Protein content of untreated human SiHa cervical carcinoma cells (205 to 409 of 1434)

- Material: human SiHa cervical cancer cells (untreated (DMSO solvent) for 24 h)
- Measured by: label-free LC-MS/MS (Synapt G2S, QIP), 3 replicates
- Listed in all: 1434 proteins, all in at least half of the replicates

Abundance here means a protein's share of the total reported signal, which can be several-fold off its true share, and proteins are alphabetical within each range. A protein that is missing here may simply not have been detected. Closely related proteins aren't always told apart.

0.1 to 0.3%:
Gene name	Accession	Protein name
KRT15	P19012	Keratin, type I cytoskeletal 15
KYNU	Q16719	Kynureninase
MCM2	P49736	DNA replication licensing factor MCM2
NONO	Q15233	Non-POU domain-containing octamer-binding protein
PABPC3	Q9H361	Polyadenylate-binding protein 3
S100P	P25815	Protein S100-P
TXNRD1	Q16881	Thioredoxin reductase 1, cytoplasmic

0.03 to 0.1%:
Gene	Protein id	Protein name
ACLY	P53396	ATP-citrate synthase
ANP32A	P39687	Acidic leucine-rich nuclear phosphoprotein 32 family member A
ANP32B	Q92688	Acidic leucine-rich nuclear phosphoprotein 32 family member B
ANXA3	P12429	Annexin A3
ANXA7	P20073	Annexin A7
AP2B1	P63010	AP-2 complex subunit beta
APRT	P07741	Adenine phosphoribosyltransferase
ARF1	P84077	ADP-ribosylation factor 1
ARF3	P61204	ADP-ribosylation factor 3
ARF4	P18085	ADP-ribosylation factor 4
ARF5	P84085	ADP-ribosylation factor 5
ASS1	P00966	Argininosuccinate synthase
CAD	P27708	Multifunctional protein CAD
CALR	P27797	Calreticulin
CAND1	Q86VP6	Cullin-associated NEDD8-dissociated protein 1
CAP1	Q01518	Adenylyl cyclase-associated protein 1
CBR1	P16152	Carbonyl reductase [NADPH] 1
CFL2	Q9Y281	Cofilin-2
CKB	P12277	Creatine kinase B-type
CLIC1	O00299	Chloride intracellular channel protein 1
COPA	P53621	Coatomer subunit alpha
COPB2	P35606	Coatomer subunit beta'
CSTB	P04080	Cystatin-B
DBI	P07108	Acyl-CoA-binding protein
DDX39A	O00148	ATP-dependent RNA helicase DDX39A
DDX39B	Q13838	Spliceosome RNA helicase DDX39B
DDX3Y	O15523	ATP-dependent RNA helicase DDX3Y
DDX4	Q9NQI0	Probable ATP-dependent RNA helicase DDX4
DIAPH1	O60610	Protein diaphanous homolog 1
DSTN	P60981	Destrin
EEF1B2	P24534	Elongation factor 1-beta
EFTUD2	Q15029	116 kDa U5 small nuclear ribonucleoprotein component
EIF2S3	P41091	Eukaryotic translation initiation factor 2 subunit 3
EIF3A	Q14152	Eukaryotic translation initiation factor 3 subunit A
EIF4G1	Q04637	Eukaryotic translation initiation factor 4 gamma 1
EIF4G2	P78344	Eukaryotic translation initiation factor 4 gamma 2
EIF5A	P63241	Eukaryotic translation initiation factor 5A-1
EIF5A2	Q9GZV4	Eukaryotic translation initiation factor 5A-2
EIF5AL1	Q6IS14	Eukaryotic translation initiation factor 5A-1-like
EPRS1	P07814	Bifunctional glutamate/proline--tRNA ligase
ERP29	P30040	Endoplasmic reticulum resident protein 29
ETFA	P13804	Electron transfer flavoprotein subunit alpha, mitochondrial
FBXO2	Q9UK22	F-box only protein 2
FKBP4	Q02790	Peptidyl-prolyl cis-trans isomerase FKBP4
FUBP1	Q96AE4	Far upstream element-binding protein 1
FUS	P35637	RNA-binding protein FUS
G3BP1	Q13283	Ras GTPase-activating protein-binding protein 1
GANAB	Q14697	Neutral alpha-glucosidase AB
GART	P22102	Trifunctional purine biosynthetic protein adenosine-3
GLS	O94925	Glutaminase kidney isoform, mitochondrial
H2AC1	Q96QV6	Histone H2A type 1-A
H2AC21	Q8IUE6	Histone H2A type 2-B
H2AX	P16104	Histone H2AX
H2AZ1	P0C0S5	Histone H2A.Z
H2BC1	Q96A08	Histone H2B type 1-A
H4C1	P62805	Histone H4
HDLBP	Q00341	Vigilin
HNRNPCL1	O60812	Heterogeneous nuclear ribonucleoprotein C-like 1
HNRNPCL2	B2RXH8	Heterogeneous nuclear ribonucleoprotein C-like 2
HNRNPCL3	B7ZW38	Heterogeneous nuclear ribonucleoprotein C-like 3
HNRNPD	Q14103	Heterogeneous nuclear ribonucleoprotein D0
HNRNPDL	O14979	Heterogeneous nuclear ribonucleoprotein D-like
HNRNPH3	P31942	Heterogeneous nuclear ribonucleoprotein H3
HNRNPL	P14866	Heterogeneous nuclear ribonucleoprotein L
HNRNPR	O43390	Heterogeneous nuclear ribonucleoprotein R
HSP90AB4P	Q58FF6	Putative heat shock protein HSP 90-beta 4
HSPA4L	O95757	Heat shock 70 kDa protein 4L
IARS2	Q9NSE4	Isoleucine--tRNA ligase, mitochondrial
ILF2	Q12905	Interleukin enhancer-binding factor 2
ILF3	Q12906	Interleukin enhancer-binding factor 3
KARS1	Q15046	Lysine--tRNA ligase
KHSRP	Q92945	Far upstream element-binding protein 2
KRT4	P19013	Keratin, type II cytoskeletal 4
KRT6A	P02538	Keratin, type II cytoskeletal 6A
KRT6B	P04259	Keratin, type II cytoskeletal 6B
KRT6C	P48668	Keratin, type II cytoskeletal 6C
KRT75	O95678	Keratin, type II cytoskeletal 75
KRT79	Q5XKE5	Keratin, type II cytoskeletal 79
KRT84	Q9NSB2	Keratin, type II cuticular Hb4
LDHAL6A	Q6ZMR3	L-lactate dehydrogenase A-like 6A
LDHC	P07864	L-lactate dehydrogenase C chain
LGALS1	P09382	Galectin-1
LGALS3	P17931	Galectin-3
LRPPRC	P42704	Leucine-rich PPR motif-containing protein, mitochondrial
MAP4	P27816	Microtubule-associated protein 4
MAPRE1	Q15691	Microtubule-associated protein RP/EB family member 1
MATR3	P43243	Matrin-3
MCM3	P25205	DNA replication licensing factor MCM3
MCM4	P33991	DNA replication licensing factor MCM4
MCM6	Q14566	DNA replication licensing factor MCM6
MCM7	P33993	DNA replication licensing factor MCM7
MYH10	P35580	Myosin-10
MYH11	P35749	Myosin-11
MYH14	Q7Z406	Myosin-14
MYL12A	P19105	Myosin regulatory light chain 12A
MYL12B	O14950	Myosin regulatory light chain 12B
MYL6B	P14649	Myosin light chain 6B
NACA	E9PAV3	Nascent polypeptide-associated complex subunit alpha, muscle-specific form
NPEPPS	P55786	Puromycin-sensitive aminopeptidase
NSUN2	Q08J23	RNA cytosine C(5)-methyltransferase NSUN2
NUMA1	Q14980	Nuclear mitotic apparatus protein 1
NUP93	Q8N1F7	Nuclear pore complex protein Nup93
OXCT1	P55809	Succinyl-CoA:3-ketoacid coenzyme A transferase 1, mitochondrial
PA2G4	Q9UQ80	Proliferation-associated protein 2G4
PABPC1L	Q4VXU2	Polyadenylate-binding protein 1-like
PABPC4	Q13310	Polyadenylate-binding protein 4
PAFAH1B1	P43034	Platelet-activating factor acetylhydrolase IB subunit beta
PAICS	P22234	Bifunctional phosphoribosylaminoimidazole carboxylase/phosphoribosylaminoimidazole succinocarboxamide synthetase
PARK7	Q99497	Parkinson disease protein 7
PARP1	P09874	Poly [ADP-ribose] polymerase 1
PCBP3	P57721	Poly(rC)-binding protein 3
PDCD6IP	Q8WUM4	Programmed cell death 6-interacting protein
PDIA4	P13667	Protein disulfide-isomerase A4
PFKL	P17858	ATP-dependent 6-phosphofructokinase, liver type
PFKP	Q01813	ATP-dependent 6-phosphofructokinase, platelet type
PGAM2	P15259	Phosphoglycerate mutase 2
PGAM4	Q8N0Y7	Probable phosphoglycerate mutase 4
PGM1	P36871	Phosphoglucomutase-1
PHB1	P35232	Prohibitin 1
PHB2	Q99623	Prohibitin-2
PKLR	P30613	Pyruvate kinase PKLR
PNP	P00491	Purine nucleoside phosphorylase
PPA1	Q15181	Inorganic pyrophosphatase
PPP1CA	P62136	Serine/threonine-protein phosphatase PP1-alpha catalytic subunit
PPP1CB	P62140	Serine/threonine-protein phosphatase PP1-beta catalytic subunit
PPP1CC	P36873	Serine/threonine-protein phosphatase PP1-gamma catalytic subunit
PPP2R1A	P30153	Serine/threonine-protein phosphatase 2A 65 kDa regulatory subunit A alpha isoform
PRDX3	P30048	Thioredoxin-dependent peroxide reductase, mitochondrial
PRDX4	Q13162	Peroxiredoxin-4
PRKCSH	P14314	Glucosidase 2 subunit beta
PRMT1	Q99873	Protein arginine N-methyltransferase 1
PSMA6	P60900	Proteasome subunit alpha type-6
PSMA7	O14818	Proteasome subunit alpha type-7
PSMD11	O00231	26S proteasome non-ATPase regulatory subunit 11
PTBP1	P26599	Polypyrimidine tract-binding protein 1
PTGES3	Q15185	Prostaglandin E synthase 3
PYGL	P06737	Glycogen phosphorylase, liver form
RBBP4	Q09028	Histone-binding protein RBBP4
RBBP7	Q16576	Histone-binding protein RBBP7
RBMX	P38159	RNA-binding motif protein, X chromosome
RPL10A	P62906	Large ribosomal subunit protein uL1
RPL12	P30050	Large ribosomal subunit protein uL11
RPL13	P26373	Large ribosomal subunit protein eL13
RPL13A	P40429	Large ribosomal subunit protein uL13
RPL14	P50914	Large ribosomal subunit protein eL14
RPL18	Q07020	Large ribosomal subunit protein eL18
RPL18A	Q02543	Large ribosomal subunit protein eL20
RPL23	P62829	Large ribosomal subunit protein uL14
RPL27A	P46776	Large ribosomal subunit protein uL15
RPL3	P39023	Large ribosomal subunit protein uL3
RPL30	P62888	Large ribosomal subunit protein eL30
RPL36	Q9Y3U8	Large ribosomal subunit protein eL36
RPL5	P46777	Large ribosomal subunit protein uL18
RPL6	Q02878	Large ribosomal subunit protein eL6
RPL7	P18124	Large ribosomal subunit protein uL30
RPLP0P6	Q8NHW5	Putative ribosomal protein uL10-like
RPS11	P62280	Small ribosomal subunit protein uS17
RPS12	P25398	Small ribosomal subunit protein eS12
RPS13	P62277	Small ribosomal subunit protein uS15
RPS15A	P62244	Small ribosomal subunit protein uS8
RPS16	P62249	Small ribosomal subunit protein uS9
RPS18	P62269	Small ribosomal subunit protein uS13
RPS25	P62851	Small ribosomal subunit protein eS25
RPS4X	P62701	Small ribosomal subunit protein eS4, X isoform
RPS5	P46782	Small ribosomal subunit protein uS7
RPS9	P46781	Small ribosomal subunit protein uS4
RUVBL1	Q9Y265	RuvB-like 1
RUVBL2	Q9Y230	RuvB-like 2
S100A11	P31949	Protein S100-A11
SET	Q01105	Protein SET
SETSIP	P0DME0	Protein SETSIP
SLC25A5	P05141	ADP/ATP translocase 2
SND1	Q7KZF4	Staphylococcal nuclease domain-containing protein 1
SNRNP200	O75643	U5 small nuclear ribonucleoprotein 200 kDa helicase
SNRPD3	P62318	Small nuclear ribonucleoprotein Sm D3
SOD1	P00441	Superoxide dismutase [Cu-Zn]
SSRP1	Q08945	FACT complex subunit SSRP1
ST13	P50502	Hsc70-interacting protein
ST13P4	Q8IZP2	Putative protein FAM10A4
STAT1	P42224	Signal transducer and activator of transcription 1-alpha/beta
SUB1	P53999	Activated RNA polymerase II transcriptional coactivator p15
SUPT16H	Q9Y5B9	FACT complex subunit SPT16
TARS1	P26639	Threonine--tRNA ligase 1, cytoplasmic
TFRC	P02786	Transferrin receptor protein 1
TNPO1	Q92973	Transportin-1
TPD52L2	O43399	Tumor protein D54
TPM2	P07951	Tropomyosin beta chain
TPM3	P06753	Tropomyosin alpha-3 chain
TPM4	P67936	Tropomyosin alpha-4 chain
TPT1	P13693	Translationally-controlled tumor protein
TRAP1	Q12931	Heat shock protein 75 kDa, mitochondrial
TRIM28	Q13263	Transcription intermediary factor 1-beta
TUBAL3	A6NHL2	Tubulin alpha chain-like 3
TUFM	P49411	Elongation factor Tu, mitochondrial
UGGT1	Q9NYU2	UDP-glucose:glycoprotein glucosyltransferase 1
VPS35	Q96QK1	Vacuolar protein sorting-associated protein 35
XRCC5	P13010	X-ray repair cross-complementing protein 5
XRCC6	P12956	X-ray repair cross-complementing protein 6